Proteome of a miaA deletion mutant versus wild-type Pseudomonas aeruginosa PA14

MiaA is a tRNA isopentenyltransferase that modifies adenosine 37 in tRNAs reading UNN codons, including tRNA-Trp. That modification helps ribosomes decode these codons efficiently. Whole-cell proteomes of a PA14 strain lacking miaA were compared with the wild type. Expression of tryptophan biosynthesis genes is controlled by attenuation, in which ribosomes translate Trp codons in a short leader peptide.

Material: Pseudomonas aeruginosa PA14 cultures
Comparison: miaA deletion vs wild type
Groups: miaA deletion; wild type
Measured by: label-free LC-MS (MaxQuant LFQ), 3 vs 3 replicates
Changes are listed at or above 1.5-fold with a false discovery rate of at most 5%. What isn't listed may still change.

Of 2450 proteins tested, 6 were higher and 8 lower in “miaA deletion” than in “wild type”.

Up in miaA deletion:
{"id": "PA14_25980", "description": "", "factor": "670x", "q": 0.0002}
{"id": "tyrS", "description": "Tyrosine--tRNA ligase", "factor": "62x", "q": 0.0002}
{"id": "trpD", "description": "Anthranilate phosphoribosyltransferase", "factor": "47x", "q": 0.0004}
{"id": "PA14_08340", "description": "", "factor": "29x", "q": 0.02}
{"id": "PA14_07940", "description": "", "factor": "26x", "q": 0.003}
{"id": "trpC", "description": "Indole-3-glycerol phosphate synthase", "factor": "24x", "q": 0.003}

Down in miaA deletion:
{"gene or accession": "PA14_51530", "protein": "", "factor": "7.4x", "q": 0.02}
{"gene or accession": "PA14_51170", "protein": "", "factor": "6x", "q": 0.02}
{"gene or accession": "PA14_23430", "protein": "Putative heparinase", "factor": "5.3x", "q": 0.02}
{"gene or accession": "PA14_28770", "protein": "Shedu protein SduA C-terminal domain-containing protein", "factor": "4.2x", "q": 0.04}
{"gene or accession": "PA14_21000", "protein": "Phthiocerol/phthiodiolone dimycocerosyl transferase", "factor": "2.8x", "q": 0.02}
{"gene or accession": "PA14_09210", "protein": "", "factor": "2.4x", "q": 0.05}
{"gene or accession": "PA14_23420", "protein": "Putative zinc-binding dehydrogenase", "factor": "2.3x", "q": 0.04}

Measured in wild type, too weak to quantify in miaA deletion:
{"gene": "miaA", "protein id": "Q02F73", "protein name": "tRNA dimethylallyltransferase", "replicates detected": "3/3"}

MiaA itself was detected only in the wild type, confirming the deletion. The tryptophan biosynthesis enzymes TrpD and TrpC rose strongly in the mutant, as did tyrosyl-tRNA synthetase. This fits ribosomes stalling at Trp codons in the leader peptide and relieving attenuation when the tRNA modification is missing.